## Large ribosomal subunit protein uL22 (rplV) in Bacteroides thetaiotaomicron [Q8A481]

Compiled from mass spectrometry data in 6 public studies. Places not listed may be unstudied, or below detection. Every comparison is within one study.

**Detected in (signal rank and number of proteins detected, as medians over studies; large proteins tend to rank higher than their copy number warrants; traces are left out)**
cultured cells; #120 of 1900 (4 studies, 76 to 570)
cultured cells (Bacteroides thetaiotaomicron with Agathobacter rectalis); #140 of 2000 (1 study)

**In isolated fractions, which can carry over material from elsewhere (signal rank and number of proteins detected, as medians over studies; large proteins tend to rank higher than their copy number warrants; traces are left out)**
cultured cells, membranes; #89 of 3200 (1 study)

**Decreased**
outer membrane vesicles from cultures of Bacteroides thetaiotaomicron VPI-5482; glucose-6-phosphate dehydrogenase (BT1221) deletion vs wild type: 4.2-fold (n=5)